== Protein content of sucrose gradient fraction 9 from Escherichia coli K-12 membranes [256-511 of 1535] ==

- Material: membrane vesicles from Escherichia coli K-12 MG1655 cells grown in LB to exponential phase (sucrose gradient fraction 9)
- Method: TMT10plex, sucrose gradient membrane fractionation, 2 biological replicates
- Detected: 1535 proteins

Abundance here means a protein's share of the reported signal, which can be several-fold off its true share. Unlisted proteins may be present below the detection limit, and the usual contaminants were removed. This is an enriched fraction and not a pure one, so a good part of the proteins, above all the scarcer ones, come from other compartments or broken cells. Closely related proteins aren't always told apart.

Phosphoenolpyruvate carboxylase (ppc): 820 ppm; Signal peptidase I (lepB): 820 ppm, known location: cell inner membrane; Protein TonB (tonB): 810 ppm, known location: cell inner membrane; DNA polymerase III subunit alpha (dnaE): 810 ppm, known location: cytoplasm; Pyrimidine/purine nucleotide 5'-monophosphate nucleosidase (ppnN): 800 ppm; DNA-directed RNA polymerase subunit alpha (rpoA): 800 ppm; Ribonuclease R (rnr): 800 ppm, known location: cytoplasm; Large ribosomal subunit protein uL18 (rplR): 800 ppm; Putative lipoprotein AcfD homolog (yghJ): 800 ppm, known location: cell inner membrane; Intermembrane phospholipid transporter YhdP (yhdP): 790 ppm, known location: cell inner membrane; Lipoyl synthase (lipA): 790 ppm, known location: cytoplasm; Uncharacterized lipoprotein YbjP (ybjP): 780 ppm, known location: cell membrane; Uncharacterized lipoprotein YeaY (yeaY): 780 ppm, known location: cell membrane; Galactitol 1-phosphate 5-dehydrogenase (gatD): 780 ppm; Cell shape-determining protein MreC (mreC): 770 ppm, known location: cell inner membrane; GTPase Era (era): 770 ppm, known location: cytoplasm and cell inner membrane; Carbamoyl phosphate synthase large chain (carB): 770 ppm; Outer membrane protein W (ompW): 770 ppm, known location: cell outer membrane; Cytoskeleton protein RodZ (rodZ): 760 ppm, known location: cell inner membrane; GTPase ObgE/CgtA (obgE): 760 ppm, known location: cytoplasm; DNA ligase (ligA): 750 ppm; Chaperone protein HscA (hscA): 750 ppm; Probable lipoprotein YiaD (yiaD): 750 ppm, known location: cell inner membrane and cell outer membrane; Uncharacterized protein YbcH (ybcH): 740 ppm.
Valine--tRNA ligase (valS): 730 ppm, known location: cytoplasm; Uncharacterized protein YfeY (yfeY): 730 ppm; Lipopolysaccharide heptosyltransferase 1 (waaC): 720 ppm, known location: cell inner membrane; Oxidoreductase UcpA (ucpA): 720 ppm; Probable ATP-binding protein YheS (yheS): 720 ppm; Small ribosomal subunit protein bS18 (rpsR): 710 ppm; tRNA N6-adenosine threonylcarbamoyltransferase (tsaD): 710 ppm, known location: cytoplasm; Glucans biosynthesis protein G (mdoG): 700 ppm, known location: periplasm; D-amino acid dehydrogenase (dadA): 690 ppm, known location: cell inner membrane; UDP-N-acetylmuramate--L-alanine ligase (murC): 690 ppm, known location: cytoplasm; Ribosomal large subunit pseudouridine synthase C (rluC): 690 ppm; tRNA-cytidine(32) 2-sulfurtransferase (ttcA): 690 ppm, known location: cytoplasm; Outer membrane porin PhoE (phoE): 680 ppm, known location: cell outer membrane; Thymidine phosphorylase (deoA): 680 ppm; Lipoprotein NlpI (nlpI): 680 ppm, known location: cell membrane; Small ribosomal subunit protein bS6 (rpsF): 680 ppm; Chromosome partition protein MukF (mukF): 680 ppm, known location: cytoplasm and nucleoid; Isoleucine--tRNA ligase (ileS): 680 ppm, known location: cytoplasm; Acetyl-coenzyme A carboxylase carboxyl transferase subunit beta (accD): 680 ppm, known location: cytoplasm; Leucine--tRNA ligase (leuS): 680 ppm, known location: cytoplasm; Membrane-bound lytic murein transglycosylase B (mltB): 670 ppm, known location: cell outer membrane; Peptide chain release factor RF3 (prfC): 670 ppm, known location: cytoplasm; Catalase-peroxidase (katG): 670 ppm; Glutamate synthase [NADPH] large chain (gltB): 670 ppm.
UvrABC system protein B (uvrB): 670 ppm, known location: cytoplasm; DNA polymerase III subunit tau (dnaX): 660 ppm; DNA-binding transcriptional dual regulator NagC (nagC): 660 ppm; Small ribosomal subunit protein uS11 (rpsK): 660 ppm; Ribosomal protein uS12 methylthiotransferase RimO (rimO): 660 ppm, known location: cytoplasm; Uracil phosphoribosyltransferase (upp): 650 ppm; Putative membrane protein IgaA homolog (yrfF): 650 ppm, known location: cell inner membrane; Glycogen synthase (glgA): 640 ppm; Transcription antitermination protein NusB (nusB): 640 ppm; Large ribosomal subunit protein uL24 (rplX): 630 ppm; Large ribosomal subunit protein uL23 (rplW): 630 ppm; 3-hydroxyacyl-[acyl-carrier-protein] dehydratase FabZ (fabZ): 630 ppm, known location: cytoplasm; GTP pyrophosphokinase (relA): 630 ppm; Dual-specificity RNA methyltransferase RlmN (rlmN): 630 ppm, known location: cytoplasm; Cell division ATP-binding protein FtsE (ftsE): 630 ppm, known location: cell inner membrane; AsmA family protein YicH (yicH): 630 ppm, known location: cell inner membrane; Small ribosomal subunit protein uS12 (rpsL): 630 ppm; PFL-like enzyme TdcE (tdcE): 630 ppm, known location: cytoplasm; Large ribosomal subunit protein bL27 (rpmA): 620 ppm; Phosphate-specific transport system accessory protein PhoU (phoU): 620 ppm, known location: cytoplasm; NADP-dependent 3-hydroxy acid dehydrogenase YdfG (ydfG): 620 ppm; Alkyl hydroperoxide reductase C (ahpC): 620 ppm, known location: cytoplasm; Poly(A) polymerase I (pcnB): 620 ppm, known location: cytoplasm and cell inner membrane; DNA recombination protein RmuC (rmuC): 610 ppm.
Probable phospholipid transport protein YdbH (ydbH): 610 ppm, known location: cell inner membrane; Macrolide export protein MacA (macA): 610 ppm, known location: cell inner membrane; Small ribosomal subunit protein uS14 (rpsN): 600 ppm; Protein AsmA (asmA): 600 ppm, known location: cell inner membrane; tRNA modification GTPase MnmE (mnmE): 600 ppm, known location: cytoplasm; Fumarate and nitrate reduction regulatory protein (fnr): 600 ppm, known location: cytoplasm; Ribosomal large subunit pseudouridine synthase B (rluB): 600 ppm; 3-hydroxydecanoyl-[acyl-carrier-protein] dehydratase (fabA): 600 ppm, known location: cytoplasm; Selenide, water dikinase (selD): 600 ppm; 1-deoxy-D-xylulose-5-phosphate synthase (dxs): 600 ppm; Outer membrane protein YfaZ (yfaZ): 600 ppm, known location: cell outer membrane; Lipopolysaccharide glucosyltransferase WaaO (waaO): 590 ppm; Anaerobic glycerol-3-phosphate dehydrogenase subunit C (glpC): 590 ppm, known location: cell inner membrane; Type I restriction enzyme EcoKI methylase subunit (hsdM): 590 ppm; UPF0194 membrane protein YbhG (ybhG): 590 ppm, known location: periplasm; tRNA sulfurtransferase (thiI): 580 ppm, known location: cytoplasm; Protein translocase subunit SecF (secF): 580 ppm, known location: cell inner membrane; GTPase HflX (hflX): 580 ppm, known location: cytoplasm; HTH-type transcriptional regulatory protein TyrR (tyrR): 570 ppm, known location: cytoplasm; Tryptophan synthase beta chain (trpB): 570 ppm; Glucose-1-phosphate thymidylyltransferase 1 (rfbA): 570 ppm; 1,4-alpha-glucan branching enzyme GlgB (glgB): 570 ppm; tRNA (cytidine/uridine-2'-O-)-methyltransferase TrmJ (trmJ): 570 ppm, known location: cytoplasm; Uncharacterized protein YdiY (ydiY): 570 ppm.
Multidrug resistance protein MdtF (mdtF): 570 ppm, known location: cell inner membrane; Universal stress protein E (uspE): 570 ppm, known location: cytoplasm; Aspartate ammonia-lyase (aspA): 560 ppm; Phospho-2-dehydro-3-deoxyheptonate aldolase, Trp-sensitive (aroH): 560 ppm; CDP-diacylglycerol--serine O-phosphatidyltransferase PssA (pssA): 560 ppm, known location: cytoplasm and cell inner membrane; Type I restriction enzyme EcoKI endonuclease subunit (hsdR): 560 ppm; N-acetylmuramoyl-L-alanine amidase AmiD (amiD): 560 ppm, known location: cell outer membrane; Regulatory ATPase RavA (ravA): 560 ppm, known location: cytoplasm and cell inner membrane; Phospho-2-dehydro-3-deoxyheptonate aldolase, Phe-sensitive (aroG): 550 ppm; Ribosomal RNA large subunit methyltransferase K/L (rlmL): 550 ppm, known location: cytoplasm; ATP-dependent RNA helicase RhlE (rhlE): 550 ppm, known location: cytoplasm; Uncharacterized lipoprotein YajI (yajI): 550 ppm, known location: cell membrane; Transcription termination/antitermination protein NusA (nusA): 540 ppm, known location: cytoplasm; NADP-dependent malic enzyme (maeB): 540 ppm; Uncharacterized protein YfdI (yfdI): 540 ppm, known location: cell membrane; 6-phosphogluconate dehydrogenase, decarboxylating (gnd): 540 ppm; Asparagine synthetase B [glutamine-hydrolyzing] (asnB): 540 ppm; Lysine--tRNA ligase, heat inducible (lysU): 530 ppm, known location: cytoplasm; Probable L,D-transpeptidase YbiS (ybiS): 530 ppm, known location: periplasm; Valine--pyruvate aminotransferase (avtA): 530 ppm, known location: cytoplasm; Small ribosomal subunit protein bS21 (rpsU): 520 ppm; Bifunctional uridylyltransferase/uridylyl-removing enzyme (glnD): 520 ppm; Uncharacterized lipoprotein YbaY (ybaY): 520 ppm, known location: cell membrane; Fructose-1,6-bisphosphatase 1 class 2 (glpX): 520 ppm, known location: cytoplasm.
UPF0597 protein YhaM (yhaM): 510 ppm; Uncharacterized tRNA/rRNA methyltransferase YfiF (yfiF): 510 ppm; DNA topoisomerase 1 (topA): 510 ppm; Putative outer membrane porin protein NmpC (nmpC): 510 ppm, known location: cell outer membrane; Tol-Pal system protein TolB (tolB): 510 ppm, known location: periplasm; Translation initiation factor IF-3 (infC): 510 ppm, known location: cytoplasm; Phosphoglycerate kinase (pgk): 510 ppm, known location: cytoplasm; Adenylate cyclase (cyaA): 510 ppm, known location: cytoplasm; Small ribosomal subunit protein uS17 (rpsQ): 500 ppm; Bifunctional riboflavin kinase/FMN adenylyltransferase (ribF): 500 ppm; Metalloprotease PmbA (pmbA): 500 ppm, known location: cytoplasm; Nicotinate phosphoribosyltransferase (pncB): 500 ppm; Trk system potassium uptake protein TrkA (trkA): 500 ppm, known location: cell inner membrane; Ribosome-binding ATPase YchF (ychF): 500 ppm; tRNA hydroxylation protein P (trhP): 500 ppm; Fructose-1,6-bisphosphatase class 1 (fbp): 500 ppm, known location: cytoplasm; Uncharacterized lipoprotein YafT (yafT): 500 ppm, known location: cell membrane; CDP-diacylglycerol pyrophosphatase (cdh): 500 ppm, known location: cell inner membrane; UPF0313 protein YgiQ (ygiQ): 490 ppm; Pyruvate formate-lyase 1-activating enzyme (pflA): 490 ppm, known location: cytoplasm; Aerobic respiration control protein ArcA (arcA): 490 ppm, known location: cytoplasm; Cytochrome c peroxidase Ccp (ccp): 490 ppm, known location: cell inner membrane; tRNA uridine(34) hydroxylase (trhO): 490 ppm; Succinate--CoA ligase [ADP-forming] subunit alpha (sucD): 480 ppm.
Periplasmic nitrate reductase (napA): 480 ppm, known location: periplasm; Dipeptide and tripeptide permease A (dtpA): 480 ppm, known location: cell inner membrane; Macrolide export ATP-binding/permease protein MacB (macB): 470 ppm, known location: cell inner membrane; Uncharacterized protein YjgR (yjgR): 470 ppm; Tyrosine--tRNA ligase (tyrS): 470 ppm, known location: cytoplasm; Peptidase B (pepB): 470 ppm, known location: cytoplasm; Inducible lysine decarboxylase (cadA): 470 ppm, known location: cytoplasm; tRNA-2-methylthio-N(6)-dimethylallyladenosine synthase (miaB): 470 ppm, known location: cytoplasm; PhoH-like protein (ybeZ): 470 ppm, known location: cytoplasm; T-protein (tyrA): 460 ppm, known location: cytoplasm; Hydrogenase-2 large chain (hybC): 460 ppm, known location: cell membrane; Aspartate--tRNA ligase (aspS): 460 ppm, known location: cytoplasm; Uncharacterized protein YheO (yheO): 450 ppm; Signal transduction histidine-protein kinase BarA (barA): 450 ppm, known location: cell inner membrane; Farnesyl diphosphate synthase (ispA): 450 ppm, known location: cytoplasm; Outer membrane lipoprotein YnbE (ynbE): 450 ppm, known location: cell outer membrane; Probable ABC transporter periplasmic-binding protein SapA (sapA): 440 ppm, known location: periplasm; Maltose operon periplasmic protein (malM): 440 ppm, known location: periplasm; Sensor histidine kinase RcsC (rcsC): 440 ppm, known location: cell inner membrane; Intermembrane transport lipoprotein PqiC (pqiC): 440 ppm, known location: cell outer membrane; Uncharacterized protein YfhG (yfhG): 440 ppm; ATP-dependent DNA helicase Rep (rep): 440 ppm; Sorbitol-6-phosphate 2-dehydrogenase (srlD): 430 ppm; Probable 3-deoxy-manno-octulosonic acid transferase (waaZ): 430 ppm, known location: cytoplasm.
Periplasmic pH-dependent serine endoprotease DegQ (degQ): 430 ppm, known location: periplasm; Putative uric acid sigma-54-dependent transcriptional regulator UacR (uacR): 420 ppm; N-acetylneuraminate lyase (nanA): 420 ppm, known location: cytoplasm; Epimerase family protein YfcH (yfcH): 420 ppm; NAD-dependent dihydropyrimidine dehydrogenase subunit PreA (preA): 420 ppm; Sensor histidine kinase CpxA (cpxA): 410 ppm, known location: cell inner membrane; Lipopolysaccharide export system protein LptA (lptA): 410 ppm, known location: periplasm; Inhibitor of g-type lysozyme (pliG): 410 ppm, known location: periplasm; UvrABC system protein A (uvrA): 400 ppm, known location: cytoplasm; PTS system galactitol-specific EIIA component (gatA): 400 ppm, known location: cytoplasm; Bifunctional chorismate mutase/prephenate dehydratase (pheA): 400 ppm, known location: cytoplasm; Periplasmic oligopeptide-binding protein OppA (oppA): 400 ppm, known location: periplasm; NAD-dependent dihydropyrimidine dehydrogenase subunit PreT (preT): 400 ppm; Chaperone SurA (surA): 400 ppm, known location: periplasm; Orotidine 5'-phosphate decarboxylase (pyrF): 400 ppm; Outer membrane protein assembly factor BamE (bamE): 400 ppm, known location: cell outer membrane; UDP-galactopyranose mutase (glf): 400 ppm; Type IV methyl-directed restriction enzyme EcoKMcrB subunit (mcrB): 390 ppm; Protein YhjJ (yhjJ): 390 ppm, known location: periplasm; Phosphopentomutase (deoB): 390 ppm, known location: cytoplasm; Oxygen-independent coproporphyrinogen III oxidase (hemN): 390 ppm, known location: cytoplasm; Tryptophan--tRNA ligase (trpS): 390 ppm, known location: cytoplasm; Dye-decolorizing peroxidase YfeX (yfeX): 390 ppm, known location: cytoplasm; Biopolymer transport protein ExbB (exbB): 390 ppm, known location: cell inner membrane.
DNA helicase IV (helD): 390 ppm; PTS system glucose-specific EIIA component (crr): 390 ppm, known location: cytoplasm; Uncharacterized oxidoreductase YgjR (ygjR): 390 ppm; DNA-binding transcriptional regulator NtrC (glnG): 380 ppm, known location: cytoplasm; PTS system galactitol-specific EIIC component (gatC): 380 ppm, known location: cell inner membrane; NAD-dependent malic enzyme (maeA): 370 ppm; Propionate kinase (tdcD): 370 ppm; Dihydrofolate synthase/folylpolyglutamate synthase (folC): 370 ppm; L-threonine dehydratase biosynthetic IlvA (ilvA): 370 ppm; Exoribonuclease 2 (rnb): 370 ppm, known location: cytoplasm; Ribosomal protein S12 methylthiotransferase accessory factor YcaO (ycaO): 370 ppm; Malate:quinone oxidoreductase (mqo): 370 ppm; dTDP-glucose 4,6-dehydratase 1 (rfbB): 370 ppm; Succinate--CoA ligase [ADP-forming] subunit beta (sucC): 370 ppm; Uncharacterized protein YegR (yegR): 370 ppm; Nuclease SbcCD subunit C (sbcC): 370 ppm; Exu regulon transcriptional regulator (exuR): 370 ppm; Zinc chaperone YeiR (yeiR): 370 ppm; Succinate dehydrogenase cytochrome b556 subunit (sdhC): 360 ppm, known location: cell inner membrane; Trehalose-6-phosphate synthase (otsA): 360 ppm; Transaldolase B (talB): 360 ppm, known location: cytoplasm; Adenosine deaminase (add): 360 ppm; Cell division protein DedD (dedD): 360 ppm, known location: cell inner membrane; Probable phosphoglycerate mutase GpmB (gpmB): 360 ppm.
Universal stress protein F (uspF): 360 ppm; Cell division protein ZapD (zapD): 360 ppm, known location: cytoplasm; Thioredoxin 1 (trxA): 360 ppm; 3-oxoacyl-[acyl-carrier-protein] synthase 1 (fabB): 350 ppm, known location: cytoplasm; Fructose-bisphosphate aldolase class 2 (fbaA): 350 ppm; Lipoprotein-releasing system transmembrane protein LolE (lolE): 350 ppm, known location: cell inner membrane; Cell division protein FtsA (ftsA): 350 ppm, known location: cell inner membrane; Putative lipoprotein YfiB (yfiB): 350 ppm, known location: cell membrane; Glucose-6-phosphate isomerase (pgi): 350 ppm, known location: cytoplasm; Zinc import ATP-binding protein ZnuC (znuC): 350 ppm, known location: cell inner membrane; Uncharacterized oxidoreductase YciK (yciK): 350 ppm; Fatty acid oxidation complex subunit alpha (fadB): 350 ppm; Type I restriction enzyme EcoKI specificity subunit (hsdS): 350 ppm; Thymidylate synthase (thyA): 350 ppm, known location: cytoplasm; Probable diguanylate cyclase DgcJ (dgcJ): 340 ppm, known location: cell inner membrane; Peptide chain release factor RF2 (prfB): 340 ppm, known location: cytoplasm; Anaerobic glycerol-3-phosphate dehydrogenase subunit B (glpB): 340 ppm, known location: cell inner membrane; Uncharacterized protein YjeI (yjeI): 340 ppm; Carboxy-S-adenosyl-L-methionine synthase (cmoA): 340 ppm; Large ribosomal subunit protein bL32 (rpmF): 340 ppm; Large ribosomal subunit protein bL33 (rpmG): 340 ppm; Universal stress protein A (uspA): 340 ppm, known location: cytoplasm; NAD(P)H dehydrogenase (quinone) (wrbA): 340 ppm; Soluble lytic murein transglycosylase (slt): 330 ppm, known location: periplasm.
Putative polysaccharide export protein GfcE (gfcE): 330 ppm, known location: cell outer membrane; D-erythrose-4-phosphate dehydrogenase (epd): 330 ppm, known location: cytoplasm; DNA primase (dnaG): 330 ppm; Pyruvate dehydrogenase [ubiquinone] (poxB): 330 ppm, known location: cell inner membrane; Undecaprenyl-phosphate alpha-N-acetylglucosaminyl 1-phosphate transferase (wecA): 330 ppm, known location: cell inner membrane; L-cystine transport system ATP-binding protein TcyN (tcyN): 330 ppm, known location: cell inner membrane; Pyruvate kinase II (pykA): 330 ppm; Beta-ketoacyl-[acyl-carrier-protein] synthase III (fabH): 320 ppm, known location: cytoplasm; PEP-dependent dihydroxyacetone kinase, phosphoryl donor subunit DhaM (dhaM): 320 ppm; Curved DNA-binding protein (cbpA): 320 ppm, known location: cytoplasm and nucleoid; LPS-assembly lipoprotein LptM (lptM): 320 ppm, known location: cell outer membrane; Lactaldehyde dehydrogenase (aldA): 320 ppm; ADP-L-glycero-D-manno-heptose-6-epimerase (hldD): 320 ppm; tRNA threonylcarbamoyladenosine dehydratase (tcdA): 320 ppm, known location: membrane; Glutamine--tRNA ligase (glnS): 320 ppm, known location: cytoplasm; Putative gluconeogenesis factor (ybhK): 320 ppm, known location: cytoplasm.